== aspS (Aspartate--tRNA(Asp/Asn) ligase) in Zymomonas mobilis ==

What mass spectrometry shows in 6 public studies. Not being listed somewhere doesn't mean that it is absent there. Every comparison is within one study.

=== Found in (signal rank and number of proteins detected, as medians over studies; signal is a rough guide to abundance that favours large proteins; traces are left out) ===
- cultured cells	#120 of 1500 (6 studies, 84 to 160)

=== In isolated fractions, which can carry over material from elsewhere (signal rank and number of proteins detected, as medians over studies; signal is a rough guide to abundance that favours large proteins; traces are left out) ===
- cultured cells, culture medium	#220 of 1200 (1 study)

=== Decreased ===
- cellobiose-adapted growth vs glucose growth [cell pellets of Zymomonas mobilis ZM4 expressing Caulobacter crescentus glycosyl hydrolase GH3]: 1.8× (n=3)
- cellobiose-adapted growth vs glucose growth [extracellular fraction (culture supernatant) of Zymomonas mobilis ZM4 expressing Caulobacter crescentus glycosyl hydrolase GH3]: 2× (n=3)
- aerobic vs anaerobic growth, rich medium, stationary phase [Zymomonas mobilis ZM4 cells grown in rich medium with glucose]: 1.6× (n=3)